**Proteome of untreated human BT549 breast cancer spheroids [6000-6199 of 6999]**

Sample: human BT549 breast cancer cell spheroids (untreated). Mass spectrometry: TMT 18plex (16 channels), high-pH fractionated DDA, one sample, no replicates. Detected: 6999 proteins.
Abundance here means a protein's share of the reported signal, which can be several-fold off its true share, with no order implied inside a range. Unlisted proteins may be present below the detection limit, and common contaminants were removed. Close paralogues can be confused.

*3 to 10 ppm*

| gene | name |
| --- | --- |
| ABCC4 | ATP-binding cassette sub-family C member 4 |
| ABRACL | Costars family protein ABRACL |
| ABT1 | Activator of basal transcription 1 |
| ACADS | Short-chain specific acyl-CoA dehydrogenase, mitochondrial |
| ADCK1 | AarF domain-containing protein kinase 1 |
| AGO3 | Protein argonaute-3 |
| AKAP5 | A-kinase anchor protein 5 |
| AMMECR1 | Nuclear protein AMMECR1 |
| AMOTL1 | Angiomotin-like protein 1 |
| ANKRD40 | Ankyrin repeat domain-containing protein 40 |
| AP5M1 | AP-5 complex subunit mu-1 |
| APOBEC3F | DNA dC->dU-editing enzyme APOBEC-3F |
| ARRB2 | Beta-arrestin-2 |
| ARSB | Arylsulfatase B |
| ATF7IP | Activating transcription factor 7-interacting protein 1 |
| ATP2C2 | Calcium-transporting ATPase type 2C member 2 |
| ATP6V1F | V-type proton ATPase subunit F |
| ATXN1L | Ataxin-1-like |
| BLTP1 | Bridge-like lipid transfer protein family member 1 |
| BST1 | ADP-ribosyl cyclase/cyclic ADP-ribose hydrolase 2 |
| C2CD2 | C2 domain-containing protein 2 |
| C2orf68 | UPF0561 protein C2orf68 |
| C9orf40 | Uncharacterized protein C9orf40 |
| CAND2 | Cullin-associated NEDD8-dissociated protein 2 |
| CASP2 | Caspase-2 |
| CASP6 | Caspase-6 |
| CCDC174 | Coiled-coil domain-containing protein 174 |
| CCND1 | G1/S-specific cyclin-D1 |
| CCND3 | G1/S-specific cyclin-D3 |
| CD81 | CD81 antigen |
| CDKN1A | Cyclin-dependent kinase inhibitor 1 |
| CDR2L | Cerebellar degeneration-related protein 2-like |
| CEP89 | Centrosomal protein of 89 kDa |
| CHD9 | Chromodomain-helicase-DNA-binding protein 9 |
| CISD3 | CDGSH iron-sulfur domain-containing protein 3, mitochondrial |
| CLGN | Calmegin |
| CLK2 | Dual specificity protein kinase CLK2 |
| CLK3 | Dual specificity protein kinase CLK3 |
| CMIP | C-Maf-inducing protein |
| COX19 | Cytochrome c oxidase assembly protein COX19 |
| CTC1 | CST complex subunit CTC1 |
| CUSTOS | Protein CUSTOS |
| CXADR | Coxsackievirus and adenovirus receptor |
| CYP2S1 | Cytochrome P450 2S1 |
| DENND4A | C-myc promoter-binding protein |
| DENND4B | DENN domain-containing protein 4B |
| DEPTOR | DEP domain-containing mTOR-interacting protein |
| DIPK2A | Divergent protein kinase domain 2A |
| DNASE1L1 | Deoxyribonuclease-1-like 1 |
| DSC2 | Desmocollin-2 |
| DYM | Dymeclin |
| EBAG9 | Receptor-binding cancer antigen expressed on SiSo cells |
| EDRF1 | Erythroid differentiation-related factor 1 |
| EFR3A | Protein EFR3 homolog A |
| EIF2AK1 | Eukaryotic translation initiation factor 2-alpha kinase 1 |
| ENTPD4 | Ectonucleoside triphosphate diphosphohydrolase 4 |
| ERCC1 | DNA excision repair protein ERCC-1 |
| ERF | ETS domain-containing transcription factor ERF |
| ESS2 | Splicing factor ESS-2 homolog |
| FAM83G | Protein FAM83G |
| FBXL4 | F-box/LRR-repeat protein 4 |
| FBXO5 | F-box only protein 5 |
| FERRY3 | Ferry endosomal RAB5 effector complex subunit 3 |
| FGD1 | FYVE, RhoGEF and PH domain-containing protein 1 |
| FHIP2B | FHF complex subunit HOOK-interacting protein 2B |
| FMO5 | Flavin-containing monooxygenase 5 |
| FOXP4 | Forkhead box protein P4 |
| GALNT13 | Polypeptide N-acetylgalactosaminyltransferase 13 |
| GIPC3 | PDZ domain-containing protein GIPC3 |
| GRAMD4 | GRAM domain-containing protein 4 |
| GRPEL2 | GrpE protein homolog 2, mitochondrial |
| GSE1 | Genetic suppressor element 1 |
| GSTA1 | Glutathione S-transferase A1 |
| HDDC3 | Guanosine-3',5'-bis(diphosphate) 3'-pyrophosphohydrolase MESH1 |
| HRAS | GTPase HRas |
| HSPBAP1 | HSPB1-associated protein 1 |
| IBTK | Inhibitor of Bruton tyrosine kinase |
| IFT46 | Intraflagellar transport protein 46 homolog |
| ITPRIP | Inositol 1,4,5-trisphosphate receptor-interacting protein |
| JUND | Transcription factor JunD |
| KAT2A | Histone acetyltransferase KAT2A |
| KATNB1 | Katanin p80 WD40 repeat-containing subunit B1 |
| KAZN | Kazrin |
| KCTD9 | BTB/POZ domain-containing protein KCTD9 |
| KDM2B | Lysine-specific demethylase 2B |
| KDM6A | Lysine-specific demethylase 6A |
| KIF21B | Kinesin-like protein KIF21B |
| KIF5C | Kinesin heavy chain isoform 5C |
| KLHL7 | Kelch-like protein 7 |
| KMT2C | Histone-lysine N-methyltransferase 2C |
| LGALSL | Galectin-related protein |
| LIN9 | Protein lin-9 homolog |
| LONP2 | Lon protease homolog 2, peroxisomal |
| LRCH4 | Leucine-rich repeat and calponin homology domain-containing protein 4 |
| LRP6 | Low-density lipoprotein receptor-related protein 6 |
| LRP8 | Low-density lipoprotein receptor-related protein 8 |
| LSM1 | U6 snRNA-associated Sm-like protein LSm1 |
| MAD2L1BP | MAD2L1-binding protein |
| MAN2A2 | Alpha-mannosidase 2x |
| MANEA | Glycoprotein endo-alpha-1,2-mannosidase |
| MAP3K1 | Mitogen-activated protein kinase kinase kinase 1 |
| MAP4K2 | Mitogen-activated protein kinase kinase kinase kinase 2 |
| MCTP1 | Multiple C2 and transmembrane domain-containing protein 1 |
| MED10 | Mediator of RNA polymerase II transcription subunit 10 |
| MGRN1 | E3 ubiquitin-protein ligase MGRN1 |
| MICAL2 | [F-actin]-monooxygenase MICAL2 |
| MIEN1 | Migration and invasion enhancer 1 |
| MRPS17 | Small ribosomal subunit protein uS17m |
| MTFR1 | Mitochondrial fission regulator 1 |
| MTMR2 | Phosphatidylinositol-3,5-bisphosphate 3-phosphatase MTMR2 |
| MYL9 | Myosin regulatory light polypeptide 9 |
| MYO9A | Unconventional myosin-IXa |
| NBEA | Neurobeachin |
| NEDD1 | Protein NEDD1 |
| NEK5 | Serine/threonine-protein kinase Nek5 |
| NFKBIA | NF-kappa-B inhibitor alpha |
| NFXL1 | NF-X1-type zinc finger protein NFXL1 |
| NIN | Ninein |
| NLRX1 | NLR family member X1 |
| OGFOD3 | 2-oxoglutarate and iron-dependent oxygenase domain-containing protein 3 |
| ORMDL3 | ORM1-like protein 3 |
| PAAT | ATPase PAAT |
| PHAF1 | Phagosome assembly factor 1 |
| PHF12 | PHD finger protein 12 |
| PHLDA3 | Pleckstrin homology-like domain family A member 3 |
| PHRF1 | PHD and RING finger domain-containing protein 1 |
| PIGA | Phosphatidylinositol N-acetylglucosaminyltransferase subunit A |
| PLCB4 | 1-phosphatidylinositol 4,5-bisphosphate phosphodiesterase beta-4 |
| PLEKHH3 | Pleckstrin homology domain-containing family H member 3 |
| PLPP3 | Phospholipid phosphatase 3 |
| PPP4R3B | Serine/threonine-protein phosphatase 4 regulatory subunit 3B |
| PRKCB | Protein kinase C beta type |
| PROSER2 | Proline and serine-rich protein 2 |
| PRPF18 | Pre-mRNA-splicing factor 18 |
| RAB11A | Ras-related protein Rab-11A |
| RAB38 | Ras-related protein Rab-38 |
| RAB3A | Ras-related protein Rab-3A |
| RANBP10 | Ran-binding protein 10 |
| RAPGEFL1 | Rap guanine nucleotide exchange factor-like 1 |
| RAVER2 | Ribonucleoprotein PTB-binding 2 |
| RBIS | Ribosomal biogenesis factor |
| RBL2 | Retinoblastoma-like protein 2 |
| RBMX2 | RNA-binding motif protein, X-linked 2 |
| RCCD1 | RCC1 domain-containing protein 1 |
| REEP4 | Receptor expression-enhancing protein 4 |
| RERE | Arginine-glutamic acid dipeptide repeats protein |
| RHOF | Rho-related GTP-binding protein RhoF |
| RIT1 | GTP-binding protein Rit1 |
| RLIG1 | RNA ligase 1 |
| RNF170 | E3 ubiquitin-protein ligase RNF170 |
| RREB1 | Ras-responsive element-binding protein 1 |
| SC5D | Lathosterol oxidase |
| SCAP | Sterol regulatory element-binding protein cleavage-activating protein |
| SDHD | Succinate dehydrogenase [ubiquinone] cytochrome b small subunit, mitochondrial |
| SDR16C5 | Epidermal retinol dehydrogenase 2 |
| SFXN4 | Sideroflexin-4 |
| SGMS2 | Phosphatidylcholine:ceramide cholinephosphotransferase 2 |
| SH3RF1 | E3 ubiquitin-protein ligase SH3RF1 |
| SLC5A6 | Sodium-dependent multivitamin transporter |
| SMCR8 | Guanine nucleotide exchange protein SMCR8 |
| SNAPC5 | snRNA-activating protein complex subunit 5 |
| SNRNP27 | U4/U6.U5 small nuclear ribonucleoprotein 27 kDa protein |
| SPTY2D1 | Protein SPT2 homolog |
| SRGAP1 | SLIT-ROBO Rho GTPase-activating protein 1 |
| SSH2 | Protein phosphatase Slingshot homolog 2 |
| STARD13 | StAR-related lipid transfer protein 13 |
| STC2 | Stanniocalcin-2 |
| STK26 | Serine/threonine-protein kinase 26 |
| STON2 | Stonin-2 |
| SYK | Tyrosine-protein kinase SYK |
| SYN1 | Synapsin-1 |
| TADA2B | Transcriptional adapter 2-beta |
| TANK | TRAF family member-associated NF-kappa-B activator |
| TASP1 | Threonine aspartase 1 |
| TBX2 | T-box transcription factor TBX2 |
| TCEA2 | Transcription elongation factor A protein 2 |
| TEAD3 | Transcriptional enhancer factor TEF-5 |
| TEFM | Transcription elongation factor, mitochondrial |
| TFAP2C | Transcription factor AP-2 gamma |
| TMEM102 | Transmembrane protein 102 |
| TNFRSF10A | Tumor necrosis factor receptor superfamily member 10A |
| TOM1L1 | TOM1-like protein 1 |
| TOX4 | TOX high mobility group box family member 4 |
| TRPM7 | Transient receptor potential cation channel subfamily M member 7 |
| TUBB2B | Tubulin beta-2B chain |
| TUSC2 | Tumor suppressor candidate 2 |
| UBE2J1 | Ubiquitin-conjugating enzyme E2 J1 |
| UBE2S | Ubiquitin-conjugating enzyme E2 S |
| ULBP2 | UL16-binding protein 2 |
| USP3 | Ubiquitin carboxyl-terminal hydrolase 3 |
| VARS2 | Valine--tRNA ligase, mitochondrial |
| VPS37A | Vacuolar protein sorting-associated protein 37A |
| WDR24 | GATOR2 complex protein WDR24 |
| WDR41 | WD repeat-containing protein 41 |
| ZBED1 | E3 SUMO-protein ligase ZBED1 |
| ZNF415 | Zinc finger protein 415 |
| ZNF451 | E3 SUMO-protein ligase ZNF451 |
| ZNF668 | Zinc finger protein 668 |
| ZNF740 | Zinc finger protein 740 |
| ZYG11B | Protein zyg-11 homolog B |